Chlorocebus sabaeus RPS3A – 40S ribosomal protein S3a

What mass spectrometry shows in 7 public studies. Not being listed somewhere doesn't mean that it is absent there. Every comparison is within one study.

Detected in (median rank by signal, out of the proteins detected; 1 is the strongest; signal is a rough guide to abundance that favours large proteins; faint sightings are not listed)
  Vero E6 cells: rank 84 of 5100 (2 studies, 71 to 98)
  COS-7 cells: rank 170 of 7900 (1 study)
  Vero E6 cells (Chlorocebus sabaeus with Severe acute respiratory syndrome coronavirus 2): rank 140 of 2900 (6 studies, 22 to 190)